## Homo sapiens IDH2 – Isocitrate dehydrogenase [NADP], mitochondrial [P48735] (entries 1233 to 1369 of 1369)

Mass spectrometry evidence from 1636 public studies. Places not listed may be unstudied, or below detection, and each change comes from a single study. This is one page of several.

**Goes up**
human pluripotent stem cells differentiating into cerebral organoids; 8 days vs 0 min of differentiation: 2.1x (n=4)
human THP-1 cells; Semliki Forest virus infection vs mock: 1.5x (n=4)
PMA-differentiated human THP-1 macrophages; MVA infection (12 h) vs mock-infected (12 h): 1.4x (n=2)
PMA-differentiated human THP-1 macrophages; MVA infection with cytosine arabinoside (12 h) vs mock-infected (12 h): 1.4x (n=2)
PMA-differentiated human THP-1 macrophages vs human THP-1 cells; PMA-differentiated M0 macrophages vs undifferentiated THP-1 monocytes: 1.7x (n=3)
human thymus tissue; type B3 thymoma vs type A thymoma: 2x (n=5)
human naive pluripotent stem cells differentiated in 2D culture toward trophectoderm; 2% DMSO vs N2B27 medium without DMSO: 2.3x
human U1 promonocytic cells latently infected with HIV-1; DON vs untreated: 1.4x (n=3)
human U937 promonocytic cells; DON vs untreated: 1.4x (n=3)
human U937 promonocytic cells; DON plus prostratin vs untreated: 1.4x (n=3)
tissue-engineered human veins; reconditioning with whole blood vs decellularized: 6x (n=15)

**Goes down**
human 22Rv1 prostate cancer cells; long-term zinc treatment vs untreated: 1.6x (n=3)
human 22Rv1 prostate cancer cells vs human RWPE-1 benign prostate epithelial cells; 22Rv1 prostate cancer cells vs benign RWPE-1 cells, both in MEM: 1.7x (n=3)
human A1847 ovarian cancer cells; dBET6-resistant vs parental: 1.9x (n=4)
human A1847 ovarian cancer cells; thalidomide-degrader-resistant vs parental: 3x (n=4)
adrenal gland tissue from children; adrenocortical tumour vs normal adrenal tissue: 1.7x (n=32)
human acute myeloid leukaemia cells; TGS1 knockdown vs control shRNA: 1.8x (n=3)
extracellular vesicles isolated from human amniotic fluid; term vs second trimester gestation: 2.4x (n=6)
primary B cells isolated from human peripheral blood and cultured; EBV infection (2 days) vs uninfected: 1.6x (n=3)
extracellular vesicles released by primary human brain microvascular endothelial cells grown in culture; 50 µM morphine (24 h) vs untreated: 1.6x (n=3)
human C3A hepatocellular carcinoma cells; 3D culture vs 2D culture: 1.5x (n=3)
engineered cardiac microtissues from human embryonic stem cell-derived cardiomyocytes and fibroblasts; hESC-macrophage engraftment vs no macrophages, day 3: 1.7x (n=7)
engineered cardiac microtissues from human embryonic stem cell-derived cardiomyocytes and fibroblasts; hESC-macrophage engraftment vs no macrophages, day 14: 1.5x (n=9)
cultured human cells; FBL knockdown vs scrambled control, 96 h: 1.4x (n=3)
microdissected parenchymal regions of pancreas from pancreatic ductal adenocarcinoma patients; neoplastic parenchyma vs histologically healthy acinar parenchyma: 2.4x (n=9)
frontal cortex tissue homogenates from human donors; cerebral amyloid angiopathy vs non-demented controls (Braak 0-3): 1.6x (n=5)
human HCT116 colorectal cancer cells; BRG1 knockout after 8 months vs early time point: 1.4x (n=2)
left ventricular heart tissue of humans; Barth syndrome vs non-failing donors: 1.6x (n=13)
human HEK293T cells; NDUFS2 knockout vs wild type: 1.8x (n=3)
CD34-positive hematopoietic stem cells from mobilized peripheral blood of healthy donors, expanded in vitro; 14 days on 2D polystyrene vs day 0: 1.5x (n=4)
immature hepatocytes (day 16 of differentiation) derived from human embryonic stem cells; HNF4A DNA-binding domain deletion vs wild type, at day 16: 1.8x (n=4)
human HL-60 cells; ATRA (10 µM, 72 h) vs no ATRA, wild type: 1.7x (n=2)
proliferative early-passage human IMR90 lung fibroblasts; Inflachromene (5 days) vs untreated: 1.6x (n=3)
human Ff-I01 iPSCs differentiated into hepatocyte-like cells in 2D culture; day 4 of differentiation vs day 0 iPSCs: 2.4x (n=2)
human Ff-I01 iPSCs differentiated into hepatocyte-like cells in 2D culture; day 7 of differentiation vs day 0 iPSCs: 2.7x (n=3)
human K029A melanoma cells; chronic BRAF-inhibitor resistant vs parental, both DMSO-treated: 5x (n=3)
lysosomes isolated by Lyso-IP from human K562 CRISPRi cells (total lysosomal extract); MYLIP knockdown vs non-targeting control: 1.4x (n=3)
human K562 chronic myeloid leukemia cells and their imatinib-resistant derivative ImR; imatinib-resistant ImR vs parental K562, both drug-free: 1.9x (n=4)
formalin-fixed paraffin-embedded kidney explant tissue from humans; diabetic kidney disease vs non-diseased kidney: 2.1x (n=5)
liver tissue from patients with hepatocellular carcinoma; hepatocellular carcinoma tumor vs adjacent non-tumor tissue: 2x (n=124)
liver tissue of hepatocellular carcinoma patients; hepatocellular carcinoma tumor vs matched adjacent non-tumor tissue: 2x (n=8)
RIPA-soluble protein fraction of human liver tissue; severe alcohol-related hepatitis vs healthy liver: 2.7x (n=11)
RIPA-soluble protein fraction of human liver tissue; alcohol-related cirrhosis vs healthy liver: 1.7x (n=11)
RIPA-insoluble protein fraction of human liver tissue; severe alcohol-related hepatitis vs healthy liver: 1.9x (n=11)
membrane proteins from human lung adenocarcinoma cell lines; CL1-5 cell line vs CL1-0 cell line: 5.9x (n=3)
monocyte-derived myeloid cells from healthy human blood donors vs monocytes from healthy human blood donors; M2 macrophages vs monocytes: 1.6x (n=3)
human MDA-MB-231 breast cancer cells; CX-5461 (18 h) vs untreated: 1.6x (n=5)
human MDA-MB-231 breast cancer cells; BMH-21 (18 h) vs untreated: 1.7x (n=5)
human MDA-MB-231 triple-negative breast cancer cells; TR-57 (150 nM, 48 h) vs DMSO vehicle: 2.9x (n=11)
WHO grade I meningioma tumour tissue from patients; formalin-fixed paraffin-embedded vs fresh frozen preservation: 2.6x (n=8)
extracellular vesicles secreted by human MOLM-14 acute myeloid leukemia cells; 100 nM crenolanib vs DMSO control: 1.5x (n=3)
extracellular vesicles secreted by human MOLM-14 acute myeloid leukemia cells; 10 nM crenolanib plus 50 nM HPI-1 vs DMSO control: 1.5x (n=3)
formalin-fixed paraffin-embedded pancreas tissue from people; pancreatoblastoma vs normal: 2x (n=9)
formalin-fixed paraffin-embedded pancreas tissue from people; pancreatic ductal adenocarcinoma vs normal: 3.2x (n=9)
human PC3 prostate cancer cells vs human RWPE-1 benign prostate epithelial cells; PC3 prostate cancer cells vs benign RWPE-1 cells, both in MEM: 1.9x (n=3)
human erythrocytes isolated from peripheral blood vs human circulating reticulocytes isolated from peripheral blood; erythrocytes vs circulating reticulocytes: 6.9x (n=4)
human induced pluripotent stem cell-derived retinal pigment epithelium monolayers; 48 h after enzymatic dissociation vs undissociated monolayer: 1.7x (n=3)
right ventricular myocardium of human hearts; HFrEF with right ventricular dysfunction vs non-failing donor hearts: 1.5x (n=10)
sputum of adults and adolescents; primary ciliary dyskinesia vs cystic fibrosis before therapy: 1.6x (n=29)
human SUM159 breast cancer cells; MZ1-resistant vs parental: 1.6x (n=4)
human SW620 colorectal adenocarcinoma cells vs human SW480 colorectal adenocarcinoma cells; SW620 vs SW480 cells: 1.6x (n=3)
in vitro stimulated primary human T cells; chronic vs acute stimulation at day 6: 2.4x (n=3)
in vitro stimulated primary human T cells; chronic vs acute stimulation at day 8: 2.1x (n=3)
human CAPN2-knockout THP-1 cells; PMA (24 h) vs untreated, in CAPN2 knockout cells: 4.8x (n=4)
culture supernatant of human THP-1 cells; TNF plus cycloheximide (24 h) vs before treatment: 8.8x (n=4)
human TIG-3 diploid fibroblasts; c-Myc overexpression vs immortalized TS cells: 3.4x (n=4)
human TIG-3 diploid fibroblasts and lines derived from them; c-Myc transformed vs immortalized parent line: 4.5x (n=4)
human TIG-3 diploid fibroblasts and lines derived from them; H-RAS G12V transformed vs immortalized parent line: 2.2x (n=4)
extracellular vesicles from human U266 multiple myeloma cells vs extracellular vesicles from human MM.1s multiple myeloma cells; U266 EVs vs MM.1s EVs: 18x (n=3)
urine of people in living kidney transplantation; recipients 1 year after transplantation vs donors before transplantation: 7.4x (n=4)

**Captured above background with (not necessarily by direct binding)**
anti-FLAG pull-downs from human cells expressing FLAG-tagged constructs; RP11-433J24.5 microprotein pull-down vs FLAG control: quantified only in RP11-433J24.5 bait (n=3)
RNA pull-downs from nuclear extract of human cultured cells; AMANZI G RNA pull-down vs sense control RNA pull-down: 2.3x (n=3)
streptavidin pull-downs from human cultured cells expressing BirA*-Flag fusions; PHB2-BirA*-Flag pull-down vs BirA*-Flag alone: 7.1x (n=3)
neutravidin pull-downs of clicked probe-labeled proteins from human epithelial cancer cells; x-alk-IAA probe with UV vs DMSO vehicle: 11x (n=4)
neutravidin pull-downs of clicked probe-labeled proteins from human epithelial cancer cells; x-alk-IAA probe with UV vs without UV: 6.5x (n=4)
streptavidin pull-downs of BioID-labelled proteins from human Flp-In T-REx 293 cells; UXT BioID vs EGFP BioID, starvation: 2x (n=3)
anti-HA pull-downs from human glioblastoma cells; CD47 delta TM pull-down vs control vector: quantified only in CD47 delta TM (n=4)
lysosome immunoprecipitates (LysoIP, HA-tagged) from patient-derived glioblastoma stem-like cells vs FLAG-tag control immunoprecipitates from patient-derived glioblastoma stem-like cells; HA lysosome IP vs FLAG control IP, both DMSO-treated: 3.4x (n=4)
GFP-Trap pull-downs from doxycycline-induced human Flp-In T-REx 293 cells; GFP-FIP200 pull-down vs GFP alone, EBSS starvation for 2 h: 8.5x (n=3)
streptavidin pull-downs of biotin-labelled proteins from human HEK293 cells expressing mitochondrial matrix-targeted APEX2; MTS-APEX2 labelling pull-down vs negative control: 18x (n=3)
streptavidin pull-downs of probe-labelled HEK293 cell lysate; alkyne probe ABP816 pull-down vs DMSO: 2.1x (n=3)
streptavidin pull-downs of miniTurbo proximity labelling in human Flp-In T-REx 293 cells; RIPK2-miniTurbo pull-down vs GFP-miniTurbo, both DMSO: 2.2x (n=3)
antibody-guided proximity-labeling pull-downs from human HEK293T cells; anti-SSBP1 antibody vs control IgG: 5.2x (n=3)
streptavidin pull-downs from methanol-fixed human HEK293T cells expressing profilin 1 variants, labelled in trans with antibody-APEX2; SunTag-tagged PFN1 C71G vs untagged PFN1 C71G: 2.6x (n=3)
streptavidin pull-downs from methanol-fixed human HEK293T cells expressing profilin 1 variants, labelled in trans with antibody-APEX2; SunTag-tagged PFN1 M114T vs untagged PFN1 M114T: 2.1x (n=3)
streptavidin pull-downs with biotinylated monobodies from human K562 cell lysate; D-DAM21 pull-down vs L-DAM21 pull-down: 2.2x (n=3)
pull-downs from human monocytes; anti-AMPD2 pull-down vs IgG control: quantified only in AMPD2 IP (n=3)
anti-galectin-9 immunoprecipitates from human monocyte-derived dendritic cells vs anti-IgG isotype control immunoprecipitates from human monocyte-derived dendritic cells; galectin-9 IP vs isotype IgG IP: quantified only in Gal9 IP (n=3)
streptavidin pull-downs of biotinylated proteins from human MRC-5/hTERT lung fibroblasts expressing TurboID fusions; IFNAR1-TurboID vs Lyn11-GFP-TurboID, both with IFN-α2 for 20 min: quantified only in IFNAR1 20 min (n=3)
streptavidin pull-downs of biotinylated proteins from human MRC-5/hTERT lung fibroblasts expressing TurboID fusions; STAT1-TurboID vs TurboID-GFP, no IFN-α2: 4.6x (n=3)
streptavidin pull-downs of biotinylated proteins from human MRC-5/hTERT lung fibroblasts expressing TurboID fusions; STAT1-TurboID vs TurboID-GFP, both with IFN-α2 for 20 min: 3.6x (n=3)
anti-HA pull-downs from human SH-SY5Y cells stably expressing HA-FLAG-tagged proteins; HA-FLAG-CCNF pull-down vs HA-FLAG-TBC1D7 pull-down: 3.4x (n=3)
pull-downs from human primary CD4+ T cells differentiated in culture into Th17 cells; anti-phospho-STAT3 (Y705) pull-down vs IgG control pull-down, scrambled siRNA: quantified only in Scrambled pSTAT3 (n=4)
BioID proximity-labelled proteins from human T-REx HEK293 cells; NS2A BioID vs negative control: 10x (n=3)
BioID proximity-labelled proteins from human T-REx HEK293 cells; NS4B BioID vs negative control: 7.5x (n=4)

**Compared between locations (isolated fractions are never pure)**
Homo sapiens; embryonal carcinoma cells vs foreskin fibroblasts: 2.2x lower (n=3)
Homo sapiens; primary adipocytes vs stromal vascular fraction: 1.7x higher (n=7)
extracellular vesicles isolated by density gradient from postmortem brain tissue of individuals with Alzheimer's disease; density fraction 7 (mitochondria-enriched EVs) vs fraction 4 (endo-lysosomal-enriched EVs): 4.1x higher (n=8)
extracellular vesicles isolated by density gradient from postmortem brain tissue of individuals with Alzheimer's disease; density fraction 8 vs fraction 1: 7x higher (n=5)
Homo sapiens CD4+ T cells; membrane/organelle fraction vs cytosol, resting cells: 4.3x higher (n=3)
cortical brain tissue of healthy adult humans; isolated cerebral vessels vs bulk cortical tissue: 3.6x lower (n=4)
Homo sapiens cultured cells; nucleus vs cytoplasm in mock-infected cells: 8.2x lower (n=4)
conditioned medium of human DiFi colorectal cancer cells; supermeres vs extracellular vesicle pellet, 2D culture: 4.3x lower (n=3)
conditioned medium of human DiFi colorectal cancer cells; supermeres vs extracellular vesicle pellet, 3D culture: quantified only in EV pellet 3D (n=3)
Homo sapiens; embryonic stem cells vs foreskin fibroblasts: 1.8x lower (n=3)
laser-microdissected epithelial cells from human fallopian tube lesions and high-grade serous carcinoma; FOXJ1-positive vs FOXJ1-negative epithelium: 1.7x higher (n=25)
Homo sapiens; fibroblasts vs embryonic stem cells: 4x higher (n=3)
Homo sapiens; fibroblasts vs iPSCs: 2.6x higher (n=3)
Homo sapiens foreskin fibroblasts; nuclear vs cytoplasmic fraction, mock-infected: 11x lower (n=3)
Homo sapiens; immortalized HCMEC/D3 cells vs primary HBMVEC: 2.9x lower (n=3)
Homo sapiens HEK293F cells; nuclear fraction vs cytoplasmic fraction: 11x lower (n=4)
human HEK293T cells expressing cleavable epitope-tagged REEP5; microsomes vs cell lysate: 2.3x lower (n=3)
human HEK293T cells expressing cleavable epitope-tagged SEC61b; microsomes vs cell lysate: 4.3x lower (n=3)
Homo sapiens; hepatic stellate cells vs hepatocytes: 17x lower (n=3)
Homo sapiens; HepG2 cells vs PH5CH hepatocytes: 3x higher (n=3)
Homo sapiens; HT-29 cells vs iPSCs: 3.2x higher (n=3)
Homo sapiens; Huh-7 Lunet hepatoma cells vs HEK293 cells: 4.4x higher (n=4)
Homo sapiens; HUVECs vs iPSCs: 1.7x higher (n=3)
Homo sapiens; hiPS cells vs HEK293 cells, both carrying inducible KRAB-dCas9: 4.8x higher (n=3)
extracellular vesicles from conditioned medium of human Jurkat cells; 30,000 g pellet vs 10,000 g pellet: 3.6x lower (n=3)
extracellular vesicles from conditioned medium of human Jurkat cells; 100,000 g pellet vs 10,000 g pellet: 10x lower (n=3)
Homo sapiens; KURAMOCHI vs NIHOVCAR3 cells: 6.8x higher (n=6)
human heart tissue biopsies from patients undergoing mitral valve surgery; left atrium vs left ventricle: 2.3x lower (n=3)
Homo sapiens; liver sinusoidal endothelial cells vs hepatocytes: 24x lower (n=3)
Homo sapiens; MCF-7 vs HEK293 cells: 9.8x higher (n=3)
extracellular vesicles from human MDA-MB-231 breast cancer cells; MoVes vs small EVs: 8.7x higher (n=3)
Homo sapiens; monocytes vs CD8+ T cells: 2.1x higher (n=4)
human neural stem cells; nucleus vs whole cell input: 3.9x lower (n=4)
human neural stem cells; nucleus vs cytosol: 4.3x lower (n=4)
Homo sapiens; islets vs exocrine tissue, non-pregnant: 3.7x lower (n=6)
Homo sapiens prefrontal cortex; large EVs vs small EVs, both from non-demented controls: 2.9x higher (n=3, technical repeats)
Homo sapiens; RKO cells vs iPSCs: 2.3x lower (n=3)
Homo sapiens; SCC-25 cells vs HSC-6 cells: 2.6x higher (n=3)
Homo sapiens skeletal muscle fibers; fast-twitch vs slow-twitch fibers, before training: 1.6x lower (n=5)
human SW480 colorectal cancer cells; small extracellular vesicles vs cell lysate: quantified only in SW480 lysate (n=3)
Homo sapiens trophectoderm stem cells; extracellular vesicles vs whole cell lysate: 2.6x lower (n=6)

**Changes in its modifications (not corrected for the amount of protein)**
K272 acetylation (P48735): human NCI-H929 multiple myeloma cells; KANSL2 overexpression vs empty-vector control: 1.7x lower (n=4)